# Protein changes in wild-type mouse colon with DSS-induced acute colitis

Wild-type C57BL/6 mice drank water with 3% dextran sulfate sodium (DSS) for six days, and their whole colons were compared with those of mice on plain water. DSS injures the colonic epithelium, which lets luminal bacteria in and triggers acute inflammation with immune-cell infiltration and bleeding.

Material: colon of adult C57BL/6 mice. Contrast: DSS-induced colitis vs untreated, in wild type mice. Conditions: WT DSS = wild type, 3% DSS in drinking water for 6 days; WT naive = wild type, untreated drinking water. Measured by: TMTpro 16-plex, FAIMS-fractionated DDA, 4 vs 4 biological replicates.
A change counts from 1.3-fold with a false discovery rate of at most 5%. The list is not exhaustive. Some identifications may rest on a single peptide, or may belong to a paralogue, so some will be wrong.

Of 3671 proteins compared, 58 were higher and 62 lower in “WT DSS” than in “WT naive”.

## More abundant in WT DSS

| gene | accession | factor | same direction in | q |
| --- | --- | --- | --- | --- |
| O35744 | Chil3 | 6.4-fold | 4/4 | 0.01 |
| P07361 | Orm2 | 5.5-fold | 4/4 | 0.006 |
| Q9JMC3 | Dnaja4 | 4.1-fold | 4/4 | 0.03 |
| P70699 | Gaa | 3.3-fold | 4/4 | 0.03 |
| Q03734 | Serpina3m | 3.1-fold | 4/4 | 0.01 |
| P08071 | Ltf | 3-fold | 4/4 | 0.04 |
| Q8VCM7 | Fgg | 2.9-fold | 4/4 | 0.03 |
| Q00623 | Apoa1 | 2.7-fold | 4/4 | 0.01 |
| P01942 | Hba | 2.5-fold | 4/4 | 0.01 |
| E9PV24-2 | Fga | 2.4-fold | 4/4 | 0.02 |
| Q8K0E8 | Fgb | 2.3-fold | 4/4 | 0.03 |
| P62806 | H4c1 | 2.3-fold | 4/4 | 0.04 |
| Q61838 | Pzp | 2.2-fold | 4/4 | 0.03 |
| Q61646 | Hp | 2.2-fold | 4/4 | 0.03 |
| Q91WP6 | Serpina3n | 2.2-fold | 4/4 | 0.01 |
| Q06890 | Clu | 2.1-fold | 4/4 | 0.03 |
| Q8BHS6 | Armcx3 | 2-fold | 4/4 | 0.05 |
| Q9WV27 | Atp1a4 | 2-fold | 4/4 | 0.03 |
| Q9QZ85 | Iigp1 | 2-fold | 4/4 | 0.04 |
| Q9CY50 | Ssr1 | 2-fold | 4/4 | 0.04 |
| P49290 | Epx | 1.9-fold | 4/4 | 0.02 |
| A6X935-2 | Itih4 | 1.9-fold | 4/4 | 0.02 |
| P01027 | C3 | 1.9-fold | 4/4 | 0.02 |
| Q5FWI3 | Cemip2 | 1.9-fold | 4/4 | 0.05 |
| Q9Z0E6 | Gbp2 | 1.8-fold | 4/4 | 0.03 |
| Q91X72 | Hpx | 1.8-fold | 4/4 | 0.05 |
| P62984 | Uba52 | 1.8-fold | 4/4 | 0.04 |
| P12246 | Apcs | 1.8-fold | 4/4 | 0.03 |
| Q8BT60 | Cpne3 | 1.8-fold | 4/4 | 0.03 |
| E9Q414 | Apob | 1.7-fold | 4/4 | 0.04 |
| Q60590 | Orm1 | 1.7-fold | 4/4 | 0.04 |
| P39654 | Alox15 | 1.7-fold | 4/4 | 0.02 |
| Q61599 | Arhgdib | 1.7-fold | 4/4 | 0.03 |
| P62889 | Rpl30 | 1.7-fold | 4/4 | 0.02 |
| P04186 | Cfb | 1.7-fold | 4/4 | 0.03 |
| P01872 | Ighm | 1.7-fold | 4/4 | 0.04 |
| P07146 | Prss2 | 1.7-fold | 4/4 | 0.04 |
| P53026 | Rpl10a | 1.7-fold | 4/4 | 0.04 |
| Q6NXK7 | Dpp10 | 1.7-fold | 4/4 | 0.04 |
| Q9QY23-2 | Pkp3 | 1.7-fold | 4/4 | 0.04 |
| Q8BRF7-3 | Scfd1 | 1.6-fold | 4/4 | 0.03 |
| Q14CH1 | Mocos | 1.6-fold | 4/4 | 0.03 |
| P14847 | Crp | 1.6-fold | 4/4 | 0.04 |
| P02089 | Hbb-b2 | 1.6-fold | 4/4 | 0.006 |
| Q9R111 | Gda | 1.6-fold | 4/4 | 0.04 |
| Q570Y9-2 | Deptor | 1.6-fold | 4/4 | 0.04 |
| P62082 | Rps7 | 1.5-fold | 4/4 | 0.04 |
| P09581 | Csf1r | 1.5-fold | 4/4 | 0.05 |
| P97290 | Serping1 | 1.5-fold | 4/4 | 0.04 |
| Q8VI84 | Noc3l | 1.5-fold | 4/4 | 0.03 |
| Q9Z0P5 | Twf2 | 1.5-fold | 4/4 | 0.05 |
| P01029 | C4b | 1.5-fold | 4/4 | 0.04 |
| P52332 | Jak1 | 1.5-fold | 4/4 | 0.03 |
| O55142 | Rpl35a | 1.4-fold | 4/4 | 0.03 |
| P27870 | Vav1 | 1.4-fold | 4/4 | 0.04 |
| P42227-2 | Stat3 | 1.4-fold | 4/4 | 0.03 |
| Q8K2I4 | Manba | 1.3-fold | 4/4 | 0.04 |
| Q99J39-2 | Mlycd | 1.3-fold | 4/4 | 0.04 |

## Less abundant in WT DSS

| gene | accession | factor | same direction in | q |
| --- | --- | --- | --- | --- |
| Q01320 | Top2a | 3.1-fold | 4/4 | 0.003 |
| Q8CD54-2 | Piezo2 | 2.1-fold | 4/4 | 0.006 |
| Q91YP3 | Dera | 2.1-fold | 4/4 | 0.006 |
| Q9CY18 | Snx7 | 2.1-fold | 4/4 | 0.006 |
| O70172 | Pip4k2a | 1.9-fold | 4/4 | 0.03 |
| P17095 | Hmga1 | 1.9-fold | 4/4 | 0.02 |
| E9Q5K9-2 | Ythdc1 | 1.8-fold | 4/4 | 0.01 |
| Q0P678 | Zc3h18 | 1.8-fold | 4/4 | 0.01 |
| Q9CZX5 | Pinx1 | 1.8-fold | 4/4 | 0.04 |
| Q61686 | Cbx5 | 1.8-fold | 4/4 | 0.006 |
| Q9WUZ7 | Sh3bgr | 1.7-fold | 4/4 | 0.05 |
| Q9D4J7-2 | Phf6 | 1.7-fold | 4/4 | 0.02 |
| O54879 | Hmgb3 | 1.7-fold | 4/4 | 0.03 |
| P17095-1 | Hmga1 | 1.7-fold | 4/4 | 0.02 |
| Q8BLH7 | Hirip3 | 1.7-fold | 4/4 | 0.03 |
| Q9JM05 | Pias4 | 1.6-fold | 4/4 | 0.03 |
| Q91VK1 | Bzw2 | 1.6-fold | 4/4 | 0.03 |
| Q08288 | Lyar | 1.6-fold | 4/4 | 0.03 |
| Q9D1F4 | Akt1s1 | 1.6-fold | 4/4 | 0.03 |
| P70670 | Naca | 1.6-fold | 4/4 | 0.03 |
| Q05512-2 | Mark2 | 1.6-fold | 4/4 | 0.04 |
| P37913 | Lig1 | 1.6-fold | 4/4 | 0.006 |
| Q91YD9 | Wasl | 1.6-fold | 4/4 | 0.02 |
| Q9D0I8 | Mrto4 | 1.5-fold | 4/4 | 0.006 |
| P18608 | Hmgn1 | 1.5-fold | 4/4 | 0.03 |
| Q8R4E6-2 | Purg | 1.5-fold | 4/4 | 0.04 |
| P56812 | Pdcd5 | 1.5-fold | 4/4 | 0.01 |
| Q9EQU5-2 | Set | 1.5-fold | 4/4 | 0.02 |
| Q9R0Q7 | Ptges3 | 1.5-fold | 4/4 | 0.02 |
| P56183-2 | Rrp1 | 1.5-fold | 4/4 | 0.03 |
| Q6ZQ03-2 | Fnbp4 | 1.5-fold | 4/4 | 0.03 |
| P26350 | Ptma | 1.5-fold | 4/4 | 0.01 |
| Q80WJ7 | Mtdh | 1.5-fold | 4/4 | 0.03 |
| E9Q5C9 | Nolc1 | 1.5-fold | 4/4 | 0.03 |
| Q80XU3 | Nucks1 | 1.5-fold | 4/4 | 0.05 |
| Q5SW19-3 | Cluh | 1.5-fold | 4/4 | 0.01 |
| Q14C51 | Ptcd3 | 1.5-fold | 4/4 | 0.04 |
| Q0VGB7 | Ppp4r2 | 1.5-fold | 4/4 | 0.04 |
| Q91YL7-2 | Cwh43 | 1.4-fold | 4/4 | 0.04 |
| Q8VBV3 | Exosc2 | 1.4-fold | 4/4 | 0.04 |
| Q64321 | Zbtb7b | 1.4-fold | 4/4 | 0.04 |
| Q9WTW2 | Kcne3 | 1.4-fold | 4/4 | 0.04 |
| Q52KI8 | Srrm1 | 1.4-fold | 4/4 | 0.05 |
| Q5U3K5 | Rabl6 | 1.4-fold | 4/4 | 0.05 |
| Q9ESN6 | Trim2 | 1.4-fold | 4/4 | 0.04 |
| P51125-2 | Cast | 1.4-fold | 4/4 | 0.04 |
| Q3UHX2 | Pdap1 | 1.4-fold | 4/4 | 0.04 |
| P56960 | Exosc10 | 1.4-fold | 4/4 | 0.02 |
| Q9D903 | Ebna1bp2 | 1.4-fold | 4/4 | 0.03 |
| Q9R0L6-2 | Pcm1 | 1.4-fold | 4/4 | 0.01 |
| Q9Z315 | Sart1 | 1.4-fold | 4/4 | 0.02 |
| Q01147-1 | Creb1 | 1.4-fold | 4/4 | 0.04 |
| C0HKD8 | Mfap1a | 1.4-fold | 4/4 | 0.03 |
| Q9D7S7-2 | Rpl22l1 | 1.4-fold | 4/4 | 0.05 |
| O88271 | Cfdp1 | 1.4-fold | 4/4 | 0.03 |
| Q9CU65 | Zmym2 | 1.4-fold | 4/4 | 0.04 |
| Q9JKB3 | Ybx3 | 1.4-fold | 4/4 | 0.03 |
| Q91XD2 | Lims2 | 1.4-fold | 4/4 | 0.04 |
| Q5SUF2-2 | Luc7l3 | 1.4-fold | 4/4 | 0.03 |
| Q8BGD9 | Eif4b | 1.3-fold | 4/4 | 0.02 |
| Q8R086 | Suox | 1.3-fold | 4/4 | 0.04 |
| Q78ZA7 | Nap1l4 | 1.3-fold | 4/4 | 0.04 |

The rise is dominated by acute-phase and plasma proteins: orosomucoid, Serpina3 family inhibitors, haptoglobin, serum amyloid P, fibrinogen chains and complement C3. The macrophage chitinase-like protein Ym1 and the neutrophil protein lactoferrin also rise. Because whole tissue was sampled, the changes partly reflect infiltrating immune cells, leaked plasma and blood (hemoglobin also rises), while the proliferation-associated topoisomerase II alpha falls.